**Cytoplasmic proteome of human foreskin fibroblasts 3 hours after HSV-1 RF infection**

Primary human foreskin fibroblasts carrying a non-targeting control construct were infected with HSV-1 RF, a herpes simplex virus 1 strain with a RING-finger-mutant ICP0 that fails to dismantle host antiviral defences, and compared with mock-infected cells at 3 hours. Cytoplasmic extracts were prepared with a detergent-based fractionation kit. HSV-1 early in infection degrades host mRNAs through its virion host shutoff protein, which tends to deplete short-lived host proteins.

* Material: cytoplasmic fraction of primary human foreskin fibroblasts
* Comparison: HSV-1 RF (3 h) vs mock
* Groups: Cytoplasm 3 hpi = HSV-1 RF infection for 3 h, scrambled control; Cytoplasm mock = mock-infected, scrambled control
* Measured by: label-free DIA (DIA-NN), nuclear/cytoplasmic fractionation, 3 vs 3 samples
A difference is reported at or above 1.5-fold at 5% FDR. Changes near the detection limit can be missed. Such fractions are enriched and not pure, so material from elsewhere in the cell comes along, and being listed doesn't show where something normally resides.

Of 5643 proteins compared, 6 were higher and 30 lower in “Cytoplasm 3 hpi” than in “Cytoplasm mock”.

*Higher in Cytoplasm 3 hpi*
* PAXBP1 | 2x, 3/3 agree
* JUNB | 1.9x, 3/3 agree
* CSTF3 | 1.9x, 3/3 agree
* EGR1 | 1.8x, 3/3 agree
* PWP1 | 1.6x, 3/3 agree
* MRPL12 | 1.5x, 3/3 agree

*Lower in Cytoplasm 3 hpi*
* DCN | 5.9x, 3/3 agree
* THBS2 | 4.5x, 3/3 agree
* TIMP1 | 3.6x, 3/3 agree
* PCDHGC3 | 3.4x, 2/2 agree
* SERPINE1 | 3x, 3/3 agree
* LUM | 2.9x, 3/3 agree
* SPARC | 2.9x, 3/3 agree
* TGFBR1 | 2.7x, 2/2 agree
* MMP2 | 2.6x, 3/3 agree
* TGFBI | 2.5x, 3/3 agree
* EMILIN1 | 2.4x, 2/2 agree
* TNC | 2.2x, 3/3 agree
* THBS1 | 2.1x, 3/3 agree
* LOXL2 | 2.1x, 3/3 agree
* SDC4 | 2x, 3/3 agree
* CDKN1A | 1.9x, 3/3 agree
* CEMIP | 1.9x, 3/3 agree
* PTX3 | 1.9x, 3/3 agree
* FN1 | 1.8x, 3/3 agree
* TIMP3 | 1.8x, 3/3 agree
* ELAVL1 | 1.7x, 3/3 agree
* APOE | 1.7x, 3/3 agree
* VASN | 1.7x, 3/3 agree
* COL5A2 | 1.7x, 3/3 agree
* COL4A2 | 1.7x, 3/3 agree
* PODN | 1.6x, 3/3 agree
* COL6A3 | 1.6x, 3/3 agree
* CCN2 | 1.6x, 3/3 agree
* PCOLCE | 1.5x, 3/3 agree
* DNAJB6 | 1.5x, 3/3 agree

The falling proteins are largely secreted and extracellular-matrix components made by fibroblasts, including decorin, thrombospondins, TIMP1, SERPINE1, SPARC, lumican, fibronectin and several collagens, consistent with reduced synthesis of proteins that pass quickly through the secretory pathway. Among the few rising proteins are the immediate-early transcription factors JUNB and EGR1, typical of a rapid stress response to virus entry.